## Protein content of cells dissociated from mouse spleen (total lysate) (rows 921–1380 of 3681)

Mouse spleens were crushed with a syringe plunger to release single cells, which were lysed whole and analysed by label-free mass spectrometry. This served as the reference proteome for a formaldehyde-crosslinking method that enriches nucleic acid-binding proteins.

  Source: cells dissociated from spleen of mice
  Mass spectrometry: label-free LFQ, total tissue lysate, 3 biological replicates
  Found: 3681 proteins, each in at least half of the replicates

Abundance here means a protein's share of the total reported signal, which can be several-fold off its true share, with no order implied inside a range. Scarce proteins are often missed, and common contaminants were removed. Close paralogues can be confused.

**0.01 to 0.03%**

  Abcb7
  Abracl
  Acap1
  Acot7
  Acsl5
  Ada
  Add3
  Adpgk
  Adprs
  Agk
  Ak3
  Akap12
  Akap8
  Aldh3a2
  Alyref
  Amy2a5
  Ap1g1
  Ap1m1
  Ap2a1
  Ap2b1
  Aprt
  Arhgap30
  Arl8a
  Armt1
  Arpc5l
  Asl
  Asrgl1
  Atl3
  Atp1b3
  Atp5f1e
  Atp5mf
  Atp5mk
  Atp6v1e1
  Atp6v1g1
  Atp6v1h
  Bank1
  Bax
  Bcl2l13
  Bola2
  Bpnt1
  Btk
  Bub3
  Cab39
  Camp
  Capn2
  Caprin1
  Casp8
  Cast
  Cbfb
  Cd22
  Cd37
  Cd5
  Cdipt
  Cdk5rap2
  Cdkn1b
  Cdv3
  Chchd3
  Chmp4b
  Cisd1
  Cisd2
  Clint1
  Clpp
  Cmpk2
  Cmtr1
  Cnn3
  Cnot1
  Cope
  Cops2
  Cops5
  Coq9
  Cpne3
  Cpt2
  Creg1
  Crkl
  Cryl1
  Csnk2a1
  Csrp1
  Ctbp1
  Ctps2
  Ctsh
  Cul1
  Cul3
  Cul5
  Cwf19l1
  Cyb5a
  Cybb
  Cycs
  Dctn1
  Dctn2
  Ddi2
  Ddx17
  Ddx19a
  Dffa
  Dguok
  Dhrs1
  Dlat
  Dnaja1
  Dnaja2
  Dnajb11
  Dnajc7
  Dnm1l
  Dock10
  Dock11
  Dock8
  Dpp4
  Dynll2
  Ear1
  Ech1
  Eefsec
  Ehd4
  Eif1ax
  Eif2s2
  Eif3j1/Eif3j2
  Eif3k
  Eif4b
  Eif4e
  Eif4g2
  Eif6
  Elac2
  Epb41
  Epb41l2
  Esyt2
  Etfdh
  Exosc10
  F13a1
  Fabp5
  FAM120A
  Fam162a
  Fau
  Fga
  Fgb
  Fkbp2
  Fkbp5
  Flii
  G3bp1
  Gabpa
  Galk1
  Galk2
  Gbp3
  Gda
  Get3
  Gfm1
  Gfus
  Git2
  Glb1
  Glrx
  Glrx5
  Gltp
  Gmfb
  Gmppb
  Gnpda1
  Gps1
  Gpx4
  Grap2
  Gsto1
  Gstt2
  Gusb
  Hcfc1
  Hdac1
  Hdlbp
  Hexa
  Hm13
  Hmgcl
  Hmgn5
  Hpcal1
  Hsd17b10
  Hsd17b11
  Hsd17b12
  Huwe1
  Ide
  Igkc
  Ilk
  Iqgap2
  Isoc1
  Isyna1
  Itga2b
  Itgb1
  Jpt1
  Kcnab2
  Khdrbs1
  Lamp2
  Lars1
  Ldhb
  Lgals3
  Lims1
  Lman1
  Lrrfip1
  Lsm2
  Lyn
  Lypla1
  Lyz2
  Lzic
  Map2k1
  Map2k2
  Mapk14
  Marcks
  Mat2b
  Mogs
  Mpp1
  Mrpl13
  Msh2
  Msra
  Mtarc2
  Mtdh
  Mtrex
  Myl3
  Myl4
  Myo18a
  Myo1g
  Naga
  Nampt
  Naxd
  Naxe
  Ncbp1
  Ncf2
  Ndufa11
  Ndufa13
  Ndufa6
  Ndufa7
  Ndufa8
  Ndufb10
  Ndufs4
  Ndufs8
  Ndufv2
  Nfkb2
  Nipsnap3b
  Nit1
  Nit2
  Nmi
  Nmral1
  Npc2
  Npepl1
  Nucb1
  Nucks1
  Nudt5
  Nutf2
  Ogt
  Opa1
  Osbp
  Osgep
  Oxsr1
  Pbdc1
  Pcca
  Pcyox1
  Pdcd10
  Pepd
  Pfdn2
  Phpt1
  Pik3ap1
  Pip4k2a
  Pkn1
  Plpbp
  Pmpca
  Pnkp
  Por
  Ppp1r11
  Ppp3cb
  Ppp5c
  Ppp6c
  Ppp6r1
  Prdm16
  Prkacb
  Prpf31
  Prpf8
  Prps2
  Prrc2c
  Psat1
  Psmb9
  Psmd14
  Ptpn11
  Ptprcap
  Purb
  Qdpr
  Rab8b
  Rangap1
  Rap1a
  Rasa3
  Raver1
  Rbm3
  Rbm39
  Rbmxl1
  Rdx
  Reep5
  Rel
  Rela
  Rgs10
  Rnf114
  Rnmt
  Rpa2
  Rpa3
  Rpl29
  Rpl39
  Rps15
  RtcA
  Rtn3
  Rtn4
  RTRAF
  Rufy1
  Safb
  Safb2
  Sbds
  Scamp3
  Scfd1
  Sec11a
  Sec13
  Sec23b
  Sf3a1
  Sf3b1
  Sf3b3
  Sh3bp1
  Shmt1
  Skp1
  Slc3a2
  Smap
  Smap2
  Snap29
  Snrnp200
  Snrpd1
  Snrpd2
  Snx1
  Snx3
  Sp100
  Spcs3
  Srm
  Srp54
  Srp68
  Srrt
  Srsf1
  Stat5b
  Stat6
  Stim1
  Strn
  Stt3b
  Stx7
  Supt6h
  Tbca
  Tcerg1
  Tecr
  Tes
  Tfrc
  Thbs1
  Thy1
  Tial1
  Timm13
  Timm44
  Timm50
  Timm8a1
  Timm9
  Tm9sf3
  Tmed2
  Tmed9
  Tmx1
  Tmx3
  Tomm70
  Tpd52
  Trmt112
  Tsfm
  Txn2
  Txndc17
  Txnl1
  Txnrd1
  U2af2
  Uap1l1
  Ubap2l
  Ube2d3
  Ube3a
  Ubr4
  Ugp2
  Umps
  Uqcr10
  Uqcrfs1
  Vps29
  Vps4b
  Vwa5a
  Xpnpep1
  Xpo7
  Xrcc5
  Yars1
  Zap70
  Zc3hav1
  Zmpste24
  Zyx

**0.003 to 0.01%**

  Actl6a
  Adgre5
  Agps
  Aimp2
  Apobec3
  Arap1
  Arih1
  Bzw2
  Casp1
  Ccdc124
  Ckap4
  Clic4
  Copg2
  Cops6
  Coro1c
  Ctnnbl1
  Cyb5r3
  Decr1
  Ecpas
  Eif1/Eif1b
  Eif3g
  Eml2
  Exosc4
  Gbp2
  Gcn1
  Gimap1
  Gtpbp1
  Herc4
  Hnrnpdl
  Iah1
  Irag2
  Itgam
  Itpa
  Lgals9
  Lpxn
  Map4
  Mccc2
  Mvp
  Ndufb7
  Ndufs5
  Nek7
  Nfs1
  Nipsnap1
  Nt5c3a
  Nudt16
  Ociad1
  P06330, Ig heavy chain V region AC38 205.12
  Pdcd5
  Pdlim5
  Pgrmc1
  Pold2
  Polr2a
  Polr2b
  Ppox
  Ptgr1
  Ptgr3
  Pxn
  Rasgrp2
  Rbm12
  Ripk3
  Ripor2
  S100a10
  Sec61a1/Sec61a2
  Sgta
  Smndc1
  Sms
  Spcs1
  Srp9
  Stk38
  Tmpo
  Tpd52l2
  Tsr1
  Ttc38
  Tuba1c
  Ube2k
  Usp4
  Vat1
  Vps26a